**TG 18:0_20:1_22:6**

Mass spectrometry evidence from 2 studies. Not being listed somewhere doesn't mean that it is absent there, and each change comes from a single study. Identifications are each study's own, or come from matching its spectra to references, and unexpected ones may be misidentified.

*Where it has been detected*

- kidney (Mus musculus): 1 study
- testis (Mus musculus): 1 study
- adipose tissue (Mus musculus): 1 study